# Rattus norvegicus Atg2b Autophagy related 2B [F1MAF8]

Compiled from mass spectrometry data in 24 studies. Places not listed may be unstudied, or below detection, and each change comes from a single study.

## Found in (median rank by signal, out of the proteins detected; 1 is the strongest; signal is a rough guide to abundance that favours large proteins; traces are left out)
* spinal cord	#1400 of 6700 (2 studies, 810 to 2000)
* frontal cortex	#1500 of 5800 (2 studies, 1200 to 1900)
* medial prefrontal cortex	#1600 of 4500 (1 study)
* hippocampus	#1900 of 5600 (5 studies, 1100 to 3800)
* trigeminal ganglion	#1800 of 4800 (1 study)
* nucleus accumbens	#2200 of 5900 (2 studies, 1800 to 2600)
* cerebellar white matter	#2300 of 4900 (1 study)
* cerebellum molecular layer	#2600 of 5100 (1 study)
* primitive heart tube	#3100 of 7100 (1 study)
* heart primordium	#3200 of 7200 (1 study)
* lung	#3500 of 7600 (2 studies)
* kidney	#3500 of 7300 (3 studies, 1300 to 4700)
* neurointermediate lobe of pituitary	#3500 of 7400 (2 studies, 2800 to 4300)
* testis	#3200 of 5600 (1 study)
* medial amygdala	#2900 of 4500 (1 study)
* cortical neurons	#3000 of 4700 (1 study)
* INS-1E cells	#4800 of 10000 (1 study)

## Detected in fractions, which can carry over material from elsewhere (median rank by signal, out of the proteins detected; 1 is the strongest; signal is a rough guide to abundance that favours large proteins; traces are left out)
* frontal cortex, synaptosomes	#1200 of 6700 (1 study)
* L6 myoblasts, membranes	#1900 of 6200 (1 study)

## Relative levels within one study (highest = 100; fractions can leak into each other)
* fractions of INS-1E cells: cytoplasm 100, whole 52, nucleus 18, membranes 11

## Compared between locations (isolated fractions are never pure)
* cytoplasm vs total lysate [Rattus norvegicus INS-1E cells]: 1.5× higher (n=3)
* membrane fraction vs total lysate [Rattus norvegicus INS-1E cells]: 5.9× lower (n=3)
* nucleus vs total lysate [Rattus norvegicus INS-1E cells]: 2.6× lower (n=3)

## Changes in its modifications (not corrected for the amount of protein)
* S1479 phosphorylation (F1MAF8): DNP vs untreated [differentiated rat L6 myotubes]: 1.7× lower (n=4)
* S1483 phosphorylation (F1MAF8): aripiprazole vs untreated [differentiated rat L6 myotubes]: 1.5× lower (n=4)
* S280 phosphorylation (F1MAF8): DNP vs untreated [differentiated rat L6 myotubes]: 2.7× lower (n=4)
* S280 phosphorylation (F1MAF8): aripiprazole vs untreated [differentiated rat L6 myotubes]: 2.5× lower (n=4)
* S280 phosphorylation (F1MAF8): AICAR and A-769662 vs untreated [differentiated rat L6 myotubes]: 1.8× lower (n=3)
* S280 phosphorylation (F1MAF8): hyperosmotic stress vs untreated [differentiated rat L6 myotubes]: 2.2× higher (n=3)
* S286 phosphorylation (F1MAF8): aripiprazole vs untreated [differentiated rat L6 myotubes]: 3.3× lower (n=4)
* S378 and/or S385 phosphorylation (F1MAF8): DNP vs untreated [differentiated rat L6 myotubes]: 2.4× higher (n=4)